Drosophila melanogaster lost (LD30155p)

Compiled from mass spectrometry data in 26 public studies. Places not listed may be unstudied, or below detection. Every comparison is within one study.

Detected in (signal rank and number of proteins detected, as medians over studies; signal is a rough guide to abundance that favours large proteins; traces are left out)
- testis  #47 of 5700 (1 study)
- S2R+ cells  #56 of 4200 (1 study)
- embryo  #91 of 1600 (1 study)
- S2 cells (Drosophila melanogaster with Cricket paralysis virus)  #100 of 1400 (1 study)
- S2 cells  #120 of 1400 (1 study)
- trachea  #110 of 700 (1 study)
- larva  #310 of 5100 (2 studies, 200 to 410)
- prepupa  #450 of 6900 (1 study)
- head  #400 of 5300 (3 studies, 360 to 560)
- flight muscle  #320 of 2200 (1 study)
- whole body  #440 of 3100 (3 studies, 280 to 460)
- midgut  #390 of 1400 (3 studies, 190 to 520)
- female reproductive tract  #420 of 1700 (1 study)
- male accessory gland  #480 of 1500 (1 study)

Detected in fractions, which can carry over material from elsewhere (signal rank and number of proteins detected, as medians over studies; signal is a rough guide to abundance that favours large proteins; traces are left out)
- Kc167 cells, nucleus  #150 of 3600 (1 study)
- L2-4 cells, final pellet  #160 of 3300 (1 study)
- L2-4 cells, membranes  #240 of 3900 (1 study)
- L2-4 cells, cytoplasm  #240 of 3300 (1 study)
- L2-4 cells, chromatin  #290 of 3400 (1 study)
- embryo, nuclear matrix  #180 of 1300 (1 study)
- L2-4 cells, soluble nuclear extract  #350 of 3800 (1 study)
- S2 cells, lipid droplets  #440 of 4100 (1 study)
- embryo, nucleus  #430 of 3600 (1 study)
- brain, mitochondria  #360 of 2000 (1 study)

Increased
- salm knockdown vs wild type [indirect flight muscles of adult Drosophila melanogaster]: 1.9x (n=2)

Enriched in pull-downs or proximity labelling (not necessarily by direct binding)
- NTAP-Ph pull-down vs mock pull-down [anti-protein A pull-downs from cryo-milled Drosophila melanogaster embryos]: 2.9x (n=3)
- formaldehyde crosslinked vs non-crosslinked [peptides released from oligo-dT pull-downs of Drosophila S2 cells]: quantified only in FA (n=3)
- SmD3::HA pull-down vs no-tag control [anti-HA pull-downs from wing imaginal discs of third-instar Drosophila melanogaster larvae]: 23x (n=4)

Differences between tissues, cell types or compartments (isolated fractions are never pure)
- jump muscle vs flight muscle [Drosophila melanogaster]: 1.3x lower (n=2)